Title: CD27 antigen (Cd27), Mus musculus [P41272]

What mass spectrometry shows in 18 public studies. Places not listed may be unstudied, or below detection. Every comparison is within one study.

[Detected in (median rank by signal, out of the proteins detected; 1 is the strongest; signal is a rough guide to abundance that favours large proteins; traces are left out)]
- urine [no. 150 of 290 (2 studies, 94 to 210)]
- bone marrow inflammatory monocytes [no. 1600 of 6700 (1 study)]
- CD8+ T cells [no. 2100 of 6900 (6 studies, 1500 to 2800)]
- thymus [no. 3300 of 5800 (2 studies, 2000 to 4600)]
- activated splenocytes [no. 3200 of 5000 (1 study)]
- cytotoxic T cells [no. 4200 of 6800 (2 studies, 4100 to 4300)]
- Th2 cells [no. 4600 of 7200 (1 study)]
- T cells [no. 5200 of 7400 (1 study)]

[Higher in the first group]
- CD8+ T cells from wild-type mice; CD3/CD28 stimulation for 48 h vs not stimulated, Foxk1 knockout: 1.6-fold (n=4)

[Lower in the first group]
- primary CD4+ T cells from mice transduced with a Foxk1 vector vs primary CD4+ T cells from mice transduced with an empty vector; FOXK1 overexpression vs empty vector, both activated with CD3/CD28 for 24 h: 1.9-fold (n=4)
- primary CD4+ T cells from mice transduced with a Foxk1 vector vs primary CD4+ T cells from mice transduced with an empty vector; FOXK1 overexpression vs empty vector, both activated with CD3/CD28 for 48 h: 1.6-fold (n=4)
- primary CD4+ T cells from mice transduced with an empty vector; CD3/CD28 activation for 24 h vs non-stimulated, empty vector: 1.8-fold (n=4)
- primary CD4+ T cells from mice transduced with an empty vector; CD3/CD28 activation for 48 h vs non-stimulated, empty vector: 1.9-fold (n=4)
- in vitro activated cytotoxic T lymphocytes from mouse, maintained in IL-2; cycloheximide vs none, during 4.5 h anti-CD3 restimulation, wild type: 2.6-fold (n=4)
- urine of mice; 4 weeks of hormone pellet vs before treatment: 5.6-fold (n=8)

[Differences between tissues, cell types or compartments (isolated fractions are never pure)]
- Mus musculus T-cell blasts; exosomes vs parental cell lysate: 38-fold higher (n=3)
- Mus musculus; thymus vs spleen: 3.6-fold higher (n=3)